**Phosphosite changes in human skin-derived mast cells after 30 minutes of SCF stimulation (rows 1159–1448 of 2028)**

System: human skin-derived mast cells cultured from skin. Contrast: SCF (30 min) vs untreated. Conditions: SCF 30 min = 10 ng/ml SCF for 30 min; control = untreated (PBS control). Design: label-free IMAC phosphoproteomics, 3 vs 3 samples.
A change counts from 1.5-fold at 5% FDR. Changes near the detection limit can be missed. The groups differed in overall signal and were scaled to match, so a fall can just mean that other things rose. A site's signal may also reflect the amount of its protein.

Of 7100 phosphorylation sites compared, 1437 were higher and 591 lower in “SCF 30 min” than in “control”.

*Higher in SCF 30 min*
gene_name	residue	protein_id	protein_name	factor	consistent_replicates
PABIR2	S119	Q7Z309	PABIR family member 2	3.8x	3/3
KIT	Y568	P10721	Mast/stem cell growth factor receptor Kit	3.8x	3/3
STK11IP	S599	Q8N1F8	Serine/threonine-protein kinase 11-interacting protein	3.7x	3/3
RPLP2	S79	P05387	Large ribosomal subunit protein P2	3.7x	3/3
SRRM2	S2272	Q9UQ35	Serine/arginine repetitive matrix protein 2	3.7x	3/3
PSMA5	S16	P28066	Proteasome subunit alpha type-5	3.7x	3/3
REPS1	S272	Q96D71	RalBP1-associated Eps domain-containing protein 1	3.7x	3/3
VIM	S39	P08670	Vimentin	3.7x	3/3
CCM2	S287	Q9BSQ5	Cerebral cavernous malformations 2 protein	3.7x	3/3
MYCBP2	S3505	O75592	E3 ubiquitin-protein ligase MYCBP2	3.7x	3/3
USP20	S333	Q9Y2K6	Ubiquitin carboxyl-terminal hydrolase 20	3.7x	3/3
LRCH1	S532	Q9Y2L9	Leucine-rich repeat and calponin homology domain-containing protein 1	3.7x	3/3
BOD1L1	S538	Q8NFC6	Biorientation of chromosomes in cell division protein 1-like 1	3.7x	3/3
CEP170	S1160	Q5SW79	Centrosomal protein of 170 kDa	3.6x	2/2
FLNB	S2107	O75369	Filamin-B	3.6x	3/3
REPS1	S482	Q96D71	RalBP1-associated Eps domain-containing protein 1	3.6x	3/3
CARMIL1	S1261	Q5VZK9	F-actin-uncapping protein LRRC16A	3.6x	3/3
MKI67	S2223	P46013	Proliferation marker protein Ki-67	3.6x	3/3
ZNF318	S527	Q5VUA4	Zinc finger protein 318	3.6x	3/3
THRAP3	S253	Q9Y2W1	Thyroid hormone receptor-associated protein 3	3.6x	3/3
SLC39A11	S140	Q8N1S5	Zinc transporter ZIP11	3.6x	3/3
PALM2AKAP2	S951	Q9Y2D5	PALM2-AKAP2 fusion protein	3.6x	3/3
REPS1	S709	Q96D71	RalBP1-associated Eps domain-containing protein 1	3.6x	3/3
FAM98A	S285	Q8NCA5	Protein FAM98A	3.6x	3/3
RIC1	S1037	Q4ADV7	RAB6A-GEF complex partner protein 1	3.6x	3/3
LRMP	S1269	A0A1B0GU45	Lymphoid-restricted membrane protein	3.5x	3/3
ALG3	S13	Q92685	Dol-P-Man:Man(5)GlcNAc(2)-PP-Dol alpha-1,3-mannosyltransferase	3.5x	3/3
ALS2	S1464	Q96Q42	Alsin	3.5x	3/3
RAPGEF2	S960	Q9Y4G8	Rap guanine nucleotide exchange factor 2	3.5x	3/3
HCFC1	S1507	P51610	Host cell factor 1	3.5x	3/3
PRKCB	S311	P05771	Protein kinase C beta type	3.5x	3/3
SMIM1	S22	B2RUZ4	Small integral membrane protein 1	3.5x	3/3
ACIN1	S990	Q9UKV3	Apoptotic chromatin condensation inducer in the nucleus	3.5x	3/3
HMGB2	S181	P26583	High mobility group protein B2	3.5x	2/2
SYNRG	S752	Q9UMZ2	Synergin gamma	3.5x	3/3
ARHGEF1	S863	Q92888	Rho guanine nucleotide exchange factor 1	3.5x	3/3
RPRD2	S614	Q5VT52	Regulation of nuclear pre-mRNA domain-containing protein 2	3.5x	3/3
RBM26	S616	Q5T8P6	RNA-binding protein 26	3.5x	3/3
TMEM131	S1863	Q92545	Transmembrane protein 131	3.4x	2/2
RASAL3	S865	Q86YV0	RAS protein activator like-3	3.4x	3/3
BIN2	S422	A0A0A0MT10	Bridging integrator 2	3.4x	3/3
CHAMP1	S344	Q96JM3	Chromosome alignment-maintaining phosphoprotein 1	3.4x	3/3
STAT5B	S193	P51692	Signal transducer and activator of transcription 5B	3.4x	3/3
OPTN	S206	Q96CV9	Optineurin	3.4x	3/3
SLC4A2	S173	P04920	Anion exchange protein 2	3.4x	3/3
HDC	S586	P19113	Histidine decarboxylase	3.4x	2/2
HTT	S1199	P42858	Huntingtin	3.4x	2/2
RIF1	S1616	Q5UIP0	Telomere-associated protein RIF1	3.4x	3/3
ZNF521	S608	Q96K83	Zinc finger protein 521	3.4x	3/3
PPP3CB	S471	P16298	Serine/threonine-protein phosphatase 2B catalytic subunit beta isoform	3.4x	3/3
TIAM1	S1437	Q13009	Rho guanine nucleotide exchange factor TIAM1	3.4x	3/3
HSPB1	S65	P04792	Heat shock protein beta-1	3.4x	3/3
M0R2P5	S5	M0R2P5	Lysosomal alpha-mannosidase	3.4x	3/3
NUP98	S623	P52948	Nuclear pore complex protein Nup98-Nup96	3.4x	3/3
TNS1	Y491	Q9HBL0	Tensin-1	3.4x	3/3
URI1	S372	O94763	Unconventional prefoldin RPB5 interactor 1	3.4x	3/3
NBEAL2	S2013	Q6ZNJ1	Neurobeachin-like protein 2	3.4x	2/2
RCSD1	S216	Q6JBY9	CapZ-interacting protein	3.4x	3/3
FOXO3	S12	O43524	Forkhead box protein O3	3.4x	3/3
LRCH4	S521	O75427	Leucine-rich repeat and calponin homology domain-containing protein 4	3.4x	3/3
SASH3	S42	O75995	SAM and SH3 domain-containing protein 3	3.4x	3/3
EI24	S326	O14681	Etoposide-induced protein 2.4 homolog	3.4x	3/3
YBX3	S38	P16989	Y-box-binding protein 3	3.4x	2/2
DYNC1LI1	S510	Q9Y6G9	Cytoplasmic dynein 1 light intermediate chain 1	3.4x	3/3
PRR12	S386	Q9ULL5	Proline-rich protein 12	3.4x	3/3
EHBP1L1	S310	Q8N3D4	EH domain-binding protein 1-like protein 1	3.4x	3/3
ANAPC1	S688	Q9H1A4	Anaphase-promoting complex subunit 1	3.4x	3/3
ZC3HAV1	S284	Q7Z2W4	Zinc finger CCCH-type antiviral protein 1	3.3x	3/3
TMEM230	S15	Q96A57	Transmembrane protein 230	3.3x	2/2
DOCK11	S31	Q5JSL3	Dedicator of cytokinesis protein 11	3.3x	3/3
RPRD2	S485	Q5VT52	Regulation of nuclear pre-mRNA domain-containing protein 2	3.3x	3/3
ANKLE2	S268	Q86XL3	Ankyrin repeat and LEM domain-containing protein 2	3.3x	3/3
MDC1	S1775	Q14676	Mediator of DNA damage checkpoint protein 1	3.3x	3/3
GTF2I	S210	P78347	General transcription factor II-I	3.3x	3/3
EXOC4	S32	Q96A65	Exocyst complex component 4	3.3x	3/3
SEC61B	S49	P60468	Protein transport protein Sec61 subunit beta	3.3x	3/3
CHMP3	S200	Q9Y3E7	Charged multivesicular body protein 3	3.3x	3/3
CHMP7	S417	Q8WUX9	Charged multivesicular body protein 7	3.3x	3/3
KIT	S962	P10721	Mast/stem cell growth factor receptor Kit	3.3x	3/3
NUP188	S1709	Q5SRE5	Nucleoporin NUP188	3.3x	3/3
NSUN5	S327	Q96P11	28S rRNA (cytosine-C(5))-methyltransferase	3.3x	3/3
SENP1	S157	Q9P0U3	Sentrin-specific protease 1	3.3x	3/3
IWS1	S720	Q96ST2	Protein IWS1 homolog	3.3x	3/3
THOC2	S1393	Q8NI27	THO complex subunit 2	3.3x	3/3
RPP30	S251	P78346	Ribonuclease P protein subunit p30	3.3x	3/3
MCUR1	S95	Q96AQ8	Mitochondrial calcium uniporter regulator 1	3.3x	3/3
RASAL3	S164	Q86YV0	RAS protein activator like-3	3.3x	3/3
SYTL2	S278	Q9HCH5	Synaptotagmin-like protein 2	3.3x	3/3
NDRG2	S350	Q9UN36	Protein NDRG2	3.2x	3/3
YAF2	S57	Q8IY57	YY1-associated factor 2	3.2x	3/3
SRSF11	S207	Q05519	Serine/arginine-rich splicing factor 11	3.2x	3/3
TNKS1BP1	S836	Q9C0C2	182 kDa tankyrase-1-binding protein	3.2x	3/3
FMNL1	S675	O95466	Formin-like protein 1	3.2x	3/3
PANK2	S169	Q9BZ23	Pantothenate kinase 2, mitochondrial	3.2x	3/3
RASGRP2	S576	Q7LDG7	RAS guanyl-releasing protein 2	3.2x	3/3
MAP4K1	S421	Q92918	Mitogen-activated protein kinase kinase kinase kinase 1	3.2x	3/3
PRAG1	S712	Q86YV5	Inactive tyrosine-protein kinase PRAG1	3.2x	3/3
NUMA1	S271	Q14980	Nuclear mitotic apparatus protein 1	3.2x	3/3
IRS2	S620	Q9Y4H2	Insulin receptor substrate 2	3.2x	3/3
POLDIP3	S383	Q9BY77	Polymerase delta-interacting protein 3	3.2x	3/3
UBA6	S36	A0AVT1	Ubiquitin-like modifier-activating enzyme 6	3.2x	3/3
MKI67	S2344	P46013	Proliferation marker protein Ki-67	3.2x	3/3
DNM1L	S616	O00429	Dynamin-1-like protein	3.2x	3/3
CLNK	S267	A0A0A0MSJ4	Cytokine-dependent hematopoietic cell linker	3.2x	3/3
ZNRF2	S82	Q8NHG8	E3 ubiquitin-protein ligase ZNRF2	3.2x	2/2
FASN	T2204	P49327	Fatty acid synthase	3.2x	3/3
TP53BP1	T1056	Q12888	TP53-binding protein 1	3.2x	3/3
ACD	S349	Q96AP0	Adrenocortical dysplasia protein homolog	3.2x	3/3
SIPA1	S74	Q96FS4	Signal-induced proliferation-associated protein 1	3.1x	3/3
DENND4C	S1325	Q5VZ89	DENN domain-containing protein 4C	3.1x	3/3
PI4KB	S258	Q9UBF8	Phosphatidylinositol 4-kinase beta	3.1x	3/3
MAPK1IP1L	S15	Q8NDC0	MAPK-interacting and spindle-stabilizing protein-like	3.1x	3/3
SPAG9	S203	O60271	C-Jun-amino-terminal kinase-interacting protein 4	3.1x	3/3
ZNF576	S23	Q9H609	Zinc finger protein 576	3.1x	2/2
TCF12	S559	Q99081	Transcription factor 12	3.1x	3/3
MAP2K4	S394	P45985	Dual specificity mitogen-activated protein kinase kinase 4	3.1x	2/2
ARK2N	S66	Q96B23	Protein ARK2N	3.1x	3/3
NUP107	S86	P57740	Nuclear pore complex protein Nup107	3.1x	2/2
MSN	S429	P26038	Moesin	3.1x	2/2
ZNF777	S47	Q9ULD5	Zinc finger protein 777	3.1x	3/3
ZBTB4	S706	Q9P1Z0	Zinc finger and BTB domain-containing protein 4	3.1x	2/2
TNIK	S720	Q9UKE5	TRAF2 and NCK-interacting protein kinase	3.1x	3/3
SRRM2	S2684	Q9UQ35	Serine/arginine repetitive matrix protein 2	3.1x	3/3

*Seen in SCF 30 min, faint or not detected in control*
symbol	residue	accession	name	replicates_detected
SOS1	S1137	Q07889	Son of sevenless homolog 1	3/3
SRGAP3	S1011	O43295	SLIT-ROBO Rho GTPase-activating protein 3	3/3
SEMA4D	S798	Q92854	Semaphorin-4D	3/3
LUC7L3	T238	O95232	Luc7-like protein 3	3/3
SYVN1	S613	Q86TM6	E3 ubiquitin-protein ligase synoviolin	3/3
LRBA	S1135	P50851	Lipopolysaccharide-responsive and beige-like anchor protein	3/3
PRKCE	S346	Q02156	Protein kinase C epsilon type	3/3
DMD	S3552	P11532	Dystrophin	3/3
PXN	S137	P49023	Paxillin	3/3
SAMD14	S108 and/or S117	Q8IZD0	Sterile alpha motif domain-containing protein 14	3/3
RAF1	S497	P04049	RAF proto-oncogene serine/threonine-protein kinase	3/3
DDX42	S87	A0A0A0MSJ0	ATP-dependent RNA helicase DDX42	3/3
ARHGAP27	S249	Q6ZUM4	Rho GTPase-activating protein 27	3/3
PEAK1	S861	Q9H792	Inactive tyrosine-protein kinase PEAK1	3/3
AKAP11	S448	Q9UKA4	A-kinase anchor protein 11	3/3
AKAP13	S2498	Q12802	A-kinase anchor protein 13	3/3
DNMBP	S387	Q6XZF7	Dynamin-binding protein	3/3
TRIP12	S36	Q14669	E3 ubiquitin-protein ligase TRIP12	3/3
UBAP2L	S416	Q14157	Ubiquitin-associated protein 2-like	3/3
DDX18	S563	Q9NVP1	ATP-dependent RNA helicase DDX18	3/3
CIC	S456	Q96RK0	Protein capicua homolog	3/3
SH3KBP1	S108	Q96B97	SH3 domain-containing kinase-binding protein 1	3/3
CDC42EP4	S174	Q9H3Q1	Cdc42 effector protein 4	3/3
CLASP2	S892	O75122	CLIP-associating protein 2	3/3
HMGN1	S8	P05114	Non-histone chromosomal protein HMG-14	3/3
L1CAM	S1248	P32004	Neural cell adhesion molecule L1	3/3
SYTL2	S322	Q9HCH5	Synaptotagmin-like protein 2	3/3
RCSD1	S108	Q6JBY9	CapZ-interacting protein	3/3
KMT2D	T2240	O14686	Histone-lysine N-methyltransferase 2D	3/3
USF2	S155	Q15853	Upstream stimulatory factor 2	3/3
ALKBH5	S371	Q6P6C2	RNA demethylase ALKBH5	3/3
ATRX	S703	P46100	Transcriptional regulator ATRX	3/3
NEK4	S661	P51957	Serine/threonine-protein kinase Nek4	3/3
MACF1	S1371	H3BPE1	Microtubule-actin cross-linking factor 1, isoforms 1/2/3/4/5	3/3
CPSF7	S194	Q8N684	Cleavage and polyadenylation specificity factor subunit 7	3/3
PPP2R5A	S38	Q15172	Serine/threonine-protein phosphatase 2A 56 kDa regulatory subunit alpha isoform	3/3
MPHOSPH8	S371	Q99549	M-phase phosphoprotein 8	3/3
MAP2K2/MAP2K1	S226	P36507	Dual specificity mitogen-activated protein kinase kinase 2	3/3
HELZ2	S1253	Q9BYK8	3'-5' exoribonuclease HELZ2	3/3
RTF1	S697	Q92541	RNA polymerase-associated protein RTF1 homolog	3/3
CAST	S364	P20810	Calpastatin	3/3
RRP1B	S735	Q14684	Ribosomal RNA processing protein 1 homolog B	3/3
SSH1	S897	Q8WYL5	Protein phosphatase Slingshot homolog 1	3/3
CENPC	S773	Q03188	Centromere protein C	3/3

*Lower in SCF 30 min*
gene_name	residue	accession	description	factor	consistent_replicates
UBTF	S484	P17480	Nucleolar transcription factor 1	2x	3/3
ICAM1	T530	P05362	Intercellular adhesion molecule 1	2x	2/2
RRBP1	T275	Q9P2E9	Ribosome-binding protein 1	2x	3/3
THRAP3	S248	Q9Y2W1	Thyroid hormone receptor-associated protein 3	2x	3/3
PURB	S304	Q96QR8	Transcriptional regulator protein Pur-beta	2x	3/3
LRCH4	S513	O75427	Leucine-rich repeat and calponin homology domain-containing protein 4	2x	3/3
XRCC1	S241	P18887	DNA repair protein XRCC1	2x	3/3
SIPA1L3	S1364	O60292	Signal-induced proliferation-associated 1-like protein 3	2x	3/3
TRIM25	S100	Q14258	E3 ubiquitin/ISG15 ligase TRIM25	2x	3/3
LAS1L	S560	Q9Y4W2	Ribosomal biogenesis protein LAS1L	2x	3/3
ATF7	S423	P17544	Cyclic AMP-dependent transcription factor ATF-7	2x	3/3
RREB1	S36	Q92766	Ras-responsive element-binding protein 1	2x	3/3
CDK11B	S234	P21127	Cyclin-dependent kinase 11B	1.9x	3/3
CD200R1	T347	Q8TD46	Cell surface glycoprotein CD200 receptor 1	1.9x	3/3
CIC	S301	Q96RK0	Protein capicua homolog	1.9x	3/3
ARHGAP6	S772	O43182	Rho GTPase-activating protein 6	1.9x	3/3
ENPP3	T205	O14638	Ectonucleotide pyrophosphatase/phosphodiesterase family member 3	1.9x	3/3
DOCK11	T1352	Q5JSL3	Dedicator of cytokinesis protein 11	1.9x	2/2
ZYX	S290	Q15942	Zyxin	1.9x	2/2
FBXO42	S365	Q6P3S6	F-box only protein 42	1.9x	3/3
GTF2F1	T331	P35269	General transcription factor IIF subunit 1	1.9x	3/3
EPB41L4A	S389	Q9HCS5	Band 4.1-like protein 4A	1.9x	3/3
RAB11FIP1	S529	Q6WKZ4	Rab11 family-interacting protein 1	1.9x	3/3
PPM1H	S124	Q9ULR3	Protein phosphatase 1H	1.9x	3/3
LAT	S43	O43561	Linker for activation of T-cells family member 1	1.9x	3/3
SENP3	S169	Q9H4L4	Sentrin-specific protease 3	1.9x	3/3
RBM17	T71	Q96I25	Splicing factor 45	1.9x	3/3
RFTN1	S199	Q14699	Raftlin	1.9x	3/3
PATL1	S179	Q86TB9	Protein PAT1 homolog 1	1.9x	3/3
RANBP1	S188	P43487	Ran-specific GTPase-activating protein	1.9x	2/2
VWA5A	T544	O00534	von Willebrand factor A domain-containing protein 5A	1.9x	3/3
PHF3	S1614	Q92576	PHD finger protein 3	1.9x	3/3
SNRNP70	S410	P08621	U1 small nuclear ribonucleoprotein 70 kDa	1.9x	3/3
DOK1	S460	Q99704	Docking protein 1	1.9x	3/3
USP8	T577	P40818	Ubiquitin carboxyl-terminal hydrolase 8	1.9x	2/2
CDKN1B	S10	P46527	Cyclin-dependent kinase inhibitor 1B	1.9x	3/3
KDM1B	S247	Q8NB78	Lysine-specific histone demethylase 1B	1.9x	3/3
EP300	S1038	Q09472	Histone acetyltransferase p300	1.9x	3/3
ADORA3	T162 and/or S165 and/or S170	P0DMS8	Adenosine receptor A3	1.9x	3/3
CAMK2G	S384	Q13555	Calcium/calmodulin-dependent protein kinase type II subunit gamma	1.9x	3/3
AKAP13	S2561	Q12802	A-kinase anchor protein 13	1.9x	3/3
SF3A1	S329	Q15459	Splicing factor 3A subunit 1	1.9x	3/3
FCHO2	S403	Q0JRZ9	F-BAR domain only protein 2	1.9x	3/3
RGS14	S218	O43566	Regulator of G-protein signaling 14	1.9x	3/3
C17orf75	S18	J9JIC5	Protein Njmu-R1	1.9x	3/3
NSFL1C	S114	Q9UNZ2	NSFL1 cofactor p47	1.9x	3/3
DYNC1LI1	S421	Q9Y6G9	Cytoplasmic dynein 1 light intermediate chain 1	1.9x	3/3
HNRNPM	S397	A0A087X0X3	Heterogeneous nuclear ribonucleoprotein M	1.9x	2/2
SRSF11	S449	Q05519	Serine/arginine-rich splicing factor 11	1.9x	3/3
ARID1A	S698	O14497	AT-rich interactive domain-containing protein 1A	1.9x	3/3
KIAA1468	S453	A0A2R8Y566	LisH domain and HEAT repeat-containing protein KIAA1468	1.8x	3/3
KAT5	S86	Q92993	Histone acetyltransferase KAT5	1.8x	3/3
KLC4	S565	Q9NSK0	Kinesin light chain 4	1.8x	2/2
ARAF	S257	P10398	Serine/threonine-protein kinase A-Raf	1.8x	2/2
SPEN	S2101	Q96T58	Msx2-interacting protein	1.8x	3/3
NCOR1	S999	O75376	Nuclear receptor corepressor 1	1.8x	3/3
MTCL2	S175	O94964	Microtubule cross-linking factor 2	1.8x	3/3
EPB41L1	S650	Q9H4G0	Band 4.1-like protein 1	1.8x	3/3
MLPH	T228	Q9BV36	Melanophilin	1.8x	3/3
CLIP1	S147	P30622	CAP-Gly domain-containing linker protein 1	1.8x	3/3
IKBKG	S252	Q9Y6K9	NF-kappa-B essential modulator	1.8x	3/3
LYST	S2128	Q99698	Lysosomal-trafficking regulator	1.8x	3/3
HPGD	S174	P15428	15-hydroxyprostaglandin dehydrogenase [NAD(+)]	1.8x	3/3
MEPCE	T213	Q7L2J0	7SK snRNA methylphosphate capping enzyme	1.8x	3/3
OPTN	S177	Q96CV9	Optineurin	1.8x	3/3
LAT	S84	O43561	Linker for activation of T-cells family member 1	1.8x	3/3
THUMPD1	S88	Q9NXG2	THUMP domain-containing protein 1	1.8x	3/3
EXOC7	S250	Q9UPT5	Exocyst complex component 7	1.8x	2/2
SLU7	S215	O95391	Pre-mRNA-splicing factor SLU7	1.8x	2/2
HNRNPUL2-BSCL2	S161	H3BQZ7	Heterogeneous nuclear ribonucleoprotein U-like protein 2	1.8x	3/3
ARHGEF2	S177	Q92974	Rho guanine nucleotide exchange factor 2	1.8x	3/3
DGKQ	S26	P52824	Diacylglycerol kinase theta	1.8x	3/3
PVALB	S2	P20472	Parvalbumin alpha	1.8x	3/3
PRRC2C	S1249	Q9Y520	Protein PRRC2C	1.8x	3/3
IQGAP2	T1269	Q13576	Ras GTPase-activating-like protein IQGAP2	1.8x	3/3
CDC42EP4	S64	Q9H3Q1	Cdc42 effector protein 4	1.8x	3/3
SPTBN1	S2102	Q01082	Spectrin beta chain, non-erythrocytic 1	1.8x	3/3
NFRKB	S1291	Q6P4R8	Nuclear factor related to kappa-B-binding protein	1.8x	3/3
H1-0	T2	P07305	Histone H1.0	1.8x	3/3
THUMPD1	S86	Q9NXG2	THUMP domain-containing protein 1	1.8x	3/3
CLASP1	S1091	Q7Z460	CLIP-associating protein 1	1.8x	3/3
BCL9	T155	O00512	B-cell CLL/lymphoma 9 protein	1.8x	3/3
NDRG2	S338	Q9UN36	Protein NDRG2	1.8x	3/3
DENND1A	T707	Q8TEH3	DENN domain-containing protein 1A	1.8x	3/3
CANX	S583	P27824	Calnexin	1.8x	3/3
SQSTM1	T269	Q13501	Sequestosome-1	1.8x	3/3
GTF2F1	T446	P35269	General transcription factor IIF subunit 1	1.8x	2/2
MPHOSPH9	S874	Q99550	M-phase phosphoprotein 9	1.8x	3/3
VAMP8	T54	Q9BV40	Vesicle-associated membrane protein 8	1.8x	3/3
SRRM2	S908	Q9UQ35	Serine/arginine repetitive matrix protein 2	1.8x	3/3
MAP1S	S731	Q66K74	Microtubule-associated protein 1S	1.8x	2/2
VCPIP1	S768	Q96JH7	Deubiquitinating protein VCPIP1	1.8x	2/2
TMSB4X	T34	P62328	Thymosin beta-4	1.7x	3/3
FANCD2	S1435	Q9BXW9	Fanconi anemia group D2 protein	1.7x	3/3
DEAF1	S176	O75398	Deformed epidermal autoregulatory factor 1 homolog	1.7x	2/2
SRRM1	T614	Q8IYB3	Serine/arginine repetitive matrix protein 1	1.7x	3/3
ITPRID2	S270	P28290	Protein ITPRID2	1.7x	3/3
CEP192	S1755	Q8TEP8	Centrosomal protein of 192 kDa	1.7x	2/2
WIPF1	S203	O43516	WAS/WASL-interacting protein family member 1	1.7x	3/3
SNX1	S72	Q13596	Sorting nexin-1	1.7x	3/3
VASP	S305	P50552	Vasodilator-stimulated phosphoprotein	1.7x	3/3
RSF1	S604	Q96T23	Remodeling and spacing factor 1	1.7x	3/3
CDK13	T1246	Q14004	Cyclin-dependent kinase 13	1.7x	3/3
SPSB1	Y19	Q96BD6	SPRY domain-containing SOCS box protein 1	1.7x	3/3
RIPK3	S367	Q9Y572	Receptor-interacting serine/threonine-protein kinase 3	1.7x	2/2
PDS5B	S1162	Q9NTI5	Sister chromatid cohesion protein PDS5 homolog B	1.7x	3/3
TESK2	S369	Q96S53	Dual specificity testis-specific protein kinase 2	1.7x	3/3
PNN	S347	Q9H307	Pinin	1.7x	3/3
DDA1	S95	Q9BW61	DET1- and DDB1-associated protein 1	1.7x	3/3
HEXIM2	S76	Q96MH2	Protein HEXIM2	1.7x	3/3
POLR2M	S667	H8Y6P7	DNA-directed RNA polymerase II subunit GRINL1A	1.7x	3/3
DENND4A	S1589	Q7Z401	C-myc promoter-binding protein	1.7x	3/3
TERF2IP	S179	Q9NYB0	Telomeric repeat-binding factor 2-interacting protein 1	1.7x	3/3
SLC35B2	S427	Q8TB61	Adenosine 3'-phospho 5'-phosphosulfate transporter 1	1.7x	2/2
ENSA	S2	O43768	Alpha-endosulfine	1.7x	3/3
TRA2A	S96	Q13595	Transformer-2 protein homolog alpha	1.7x	3/3
CAMK2G	T388	Q13555	Calcium/calmodulin-dependent protein kinase type II subunit gamma	1.7x	3/3
APOBR	T563	A0A4V7I447	Apolipoprotein B receptor	1.7x	3/3
NIPBL	S280	Q6KC79	Nipped-B-like protein	1.7x	3/3
MAP7D1	S86	Q3KQU3	MAP7 domain-containing protein 1	1.7x	3/3
HNRNPA1	S142	P09651	Heterogeneous nuclear ribonucleoprotein A1	1.7x	3/3
PABIR1	S189	Q96E09	PPP2R1A-PPP2R2A-interacting phosphatase regulator 1	1.7x	3/3
APIP	S87	Q96GX9	Methylthioribulose-1-phosphate dehydratase	1.7x	2/2